== Mus musculus Nrbp2 (Nuclear receptor-binding protein 2) [Q91V36] ==

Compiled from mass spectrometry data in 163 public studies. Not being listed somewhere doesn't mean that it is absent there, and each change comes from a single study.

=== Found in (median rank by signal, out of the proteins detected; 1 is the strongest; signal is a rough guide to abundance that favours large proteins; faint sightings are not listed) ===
midbrain — no. 1000 of 5100 (1 study)
nucleus pulposus — no. 1300 of 4300 (1 study)
dorsal root ganglion — no. 1900 of 7900 (3 studies, 1600 to 3300)
hippocampal neurons — no. 2100 of 7300 (2 studies)
thalamus — no. 2400 of 8800 (1 study)
sciatic nerve — no. 2100 of 6400 (5 studies, 1400 to 2500)
subcutaneous adipose tissue — no. 2600 of 8700 (1 study)
visceral adipose tissue — no. 2600 of 8700 (1 study)
primary neurons — no. 2900 of 9200 (1 study)
lens fiber cells — no. 1500 of 2400 (1 study)
cortex — no. 2300 of 5400 (2 studies, 2000 to 2500)
cultured hippocampal neurons — no. 2100 of 4400 (1 study)
cerebral cortex — no. 2700 of 6700 (8 studies, middle half 2200 to 2900)
brain — no. 2500 of 5800 (29 studies, middle half 2100 to 3200)
hypothalamus — no. 2600 of 6300 (5 studies, 1500 to 4200)
glomeruli — no. 3300 of 9700 (1 study)
thoracic aorta — no. 3000 of 7900 (1 study)
gonadal adipose tissue — no. 2700 of 6400 (1 study)
ventral tegmental area — no. 1900 of 3200 (1 study)
spinal cord — no. 2000 of 3500 (3 studies, 1700 to 2300)
corpus callosum — no. 2500 of 5100 (2 studies, 2300 to 2700)
large intestine — no. 3000 of 7300 (1 study)
prefrontal cortex — no. 2700 of 5600 (4 studies, 2000 to 3500)
cerebellum — no. 2800 of 6300 (6 studies, 220 to 3800)
hippocampus — no. 2500 of 5000 (28 studies, middle half 2200 to 2800)
cortical neurons — no. 2800 of 6200 (4 studies, 2300 to 3400)
striatum — no. 3000 of 7200 (4 studies, 1100 to 3700)
olfactory bulb — no. 2600 of 5200 (2 studies, 1900 to 3300)
spinal cord stem cell cultures — no. 3200 of 7700 (1 study)
forebrain — no. 3200 of 7600 (1 study)
nucleus accumbens — no. 2700 of 5400 (1 study)
left ventricle — no. 2600 of 5000 (2 studies, 2200 to 3100)
frontal cortex — no. 2700 of 5400 (2 studies, 2500 to 2900)
dentate gyrus — no. 2600 of 4700 (1 study)
brainstem — no. 2700 of 5000 (2 studies, 2000 to 3400)
heart — no. 3000 of 6000 (2 studies, 1200 to 4800)
forebrain excitatory neurons — no. 2700 of 4700 (1 study)
stomach — no. 3500 of 7700 (3 studies, 2500 to 3800)
colon — no. 3800 of 8800 (3 studies, 2400 to 5300)
pancreas — no. 3500 of 7400 (2 studies, 2700 to 4300)
cortico-hippocampal neurons — no. 2500 of 3800 (1 study)
lung — no. 3600 of 7400 (8 studies, middle half 3000 to 3900)
subcutaneous white adipose tissue — no. 3300 of 5900 (2 studies, 3200 to 3400)
heart left ventricle — no. 3100 of 5100 (1 study)
cortical cultures — no. 2900 of 4200 (1 study)
adipose tissue — no. 3800 of 6500 (1 study)
liver — no. 4000 of 7200 (13 studies, middle half 3600 to 4600)
embryo head — no. 4100 of 7400 (1 study)
brown adipose tissue — no. 3700 of 6000 (4 studies, 2800 to 4200)
astrocytes — no. 4000 of 6800 (2 studies, 3700 to 4400)
kidney — no. 5000 of 11000 (1 study)
testis — no. 4800 of 9600 (2 studies, 4600 to 5000)
retina — no. 4200 of 7300 (3 studies, 3000 to 5100)
colon epithelial cells — no. 4500 of 7700 (1 study)
brain endothelial cells — no. 4400 of 7200 (1 study)
lung fibroblasts — no. 4900 of 7100 (1 study)
ovary — no. 5200 of 7900 (1 study)
intestine — no. 5400 of 8000 (1 study)
embryonic fibroblasts — no. 5900 of 9000 (1 study)
kidney glomerulus — no. 5900 of 8800 (1 study)

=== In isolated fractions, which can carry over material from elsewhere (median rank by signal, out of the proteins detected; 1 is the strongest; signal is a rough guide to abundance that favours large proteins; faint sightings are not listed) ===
hippocampus, cytosol — no. 2000 of 7800 (1 study)
cerebral cortex, cytosol — no. 2300 of 8200 (1 study)
cerebral cortex, synaptoneurosomes — no. 2500 of 8600 (1 study)

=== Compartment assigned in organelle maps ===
cytoplasm — liver

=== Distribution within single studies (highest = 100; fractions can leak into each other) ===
brain 100, liver 44, kidney 39
brain 100, stomach 67, lung 58, gonadal adipose tissue 56, down to spleen 15
dorsal root ganglion 100, sciatic nerve 75, dorsal spinal cord 44, paw skin 20

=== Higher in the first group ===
Zbed6 knockout vs wild type — C2C12 mouse myoblast cells — 1.8-fold
SEKI melanoma xenograft cachexia vs tumour-free controls, females — liver of BALB/c nude mice — 1.3-fold (n=2)
32 °C vs 37 °C, both in 350 mOsm/l medium — quiescent primary lung fibroblasts from mice, grown to confluence in culture — 1.4-fold (n=2)

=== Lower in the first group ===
DSS colitis day 10 vs healthy — decellularized extracellular matrix of colon from mice — 3.8-fold (n=5)
wild-type C. rodentium-attached cells (6 dpi) vs uninfected — EpCAM+ colonic epithelial cells sorted from distal colon of C57BL/6 mice — 1.7-fold (n=3)
CRM12 C. rodentium-attached cells (6 dpi) vs uninfected — EpCAM+ colonic epithelial cells sorted from distal colon of C57BL/6 mice — 1.8-fold (n=3)
wild-type Citrobacter rodentium infection vs uninfected — intestinal epithelial cells isolated from the colon of mice — 1.6-fold (n=2)
low arginine vs normal arginine medium, both with DMSO — mouse MBEC4 brain microvascular endothelial cells — 2.2-fold (n=3)
imiquimod with vehicle gel vs vehicle gel only — back skin of adult mice — 1.8-fold (n=6)

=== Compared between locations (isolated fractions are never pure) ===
dorsal spinal cord vs dorsal root ganglia — Mus musculus — 2.2-fold lower (n=6)
kidney vs brain — Mus musculus — 2.6-fold lower (n=2)
liver vs brain — Mus musculus — 2.3-fold lower (n=2)

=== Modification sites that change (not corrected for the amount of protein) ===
S20 phosphorylation (Q91V36): dexamethasone vs untreated, both insulin-stimulated — mouse 3T3-L1 adipocytes differentiated in culture — 1.6-fold lower (n=4)
S20 phosphorylation (Q91V36): dexamethasone vs untreated, both unstimulated — mouse 3T3-L1 adipocytes differentiated in culture — 1.9-fold lower (n=4)
S20 phosphorylation (Q91V36): long-acting glucagon analogue vs vehicle, chow diet — liver of mice — 1.6-fold higher (n=4)
S207 phosphorylation (Q91V36): insulin (100 nM, 10 min) vs no insulin, in MPQ-treated cells — mouse 3T3-L1 adipocytes differentiated in culture — quantified only in MPQ insulin (n=4)
T407 and/or T409 phosphorylation (Q91V36): ruxolitinib and EPO vs EPO alone, wild-type JAK2 — mouse Ba/F3 pro-B cells expressing JAK2 — 1.7-fold lower (n=4)
T409 phosphorylation (Q91V36): high KCl (56 mM, 5 min) vs low KCl (5.6 mM, 5 min) — cultured hippocampal neurons from mouse embryos (DIV21) — 1.5-fold lower (n=4)